Phosphatidylserine and phosphatidylinositol species in E12.5 mouse embryonic cortex (Mboat7 heterozygous)

Cerebral cortices were taken from E12.5 mouse embryos heterozygous for Mboat7, which are the littermate controls for Mboat7 knockouts. MBOAT7 (LPLAT11) is the acyltransferase that enriches phosphatidylinositol in arachidonic acid, and its loss causes microcephaly in mice and humans. Selected phosphatidylserine (PS) and phosphatidylinositol (PI) species were quantified by targeted LC-MS/MS.

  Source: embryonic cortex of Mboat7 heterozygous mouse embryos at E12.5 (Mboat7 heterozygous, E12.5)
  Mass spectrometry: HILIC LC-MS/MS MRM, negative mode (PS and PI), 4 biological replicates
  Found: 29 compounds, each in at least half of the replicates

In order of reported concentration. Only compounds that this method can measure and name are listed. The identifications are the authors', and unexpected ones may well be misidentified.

| rank | compound |
| --- | --- |
| 1 | PI 38:4 |
| 2 | PS 40:6 |
| 3 | PS 36:1 |
| 4 | PS 34:1 |
| 5 | PS 38:4 |
| 6 | PS 40:4 |
| 7 | PS 40:5 |
| 8 | PS 36:2 |
| 9 | PI 38:5 |
| 10 | PS 38:3 |
| 11 | PI 38:3 |
| 12 | PS 42:5 |
| 13 | PS 40:3 |
| 14 | PI 36:4 |
| 15 | PS 34:0 |
| 16 | PS 36:0 |
| 17 | PI 36:3 |
| 18 | PI 36:2 |
| 19 | PI 40:5 |
| 20 | PI 38:2 |
| 21 | PI 40:6 |
| 22 | PI 40:4 |
| 23 | PI 34:1 |
| 24 | PI 34:2 |
| 25 | PI 36:1 |
| 26 | PI 38:6 |
| 27 | PI 40:3 |
| 28 | PI 40:7 |
| 29 | PI 34:0 |

The arachidonate-containing PI 38:4 sits at the top, level with the leading PS species (40:6 and 36:1). Other arachidonate- or eicosatrienoate-type PI species, 38:5 and 38:3, follow as the next most abundant PI. The panel covers only chosen PS and PI species.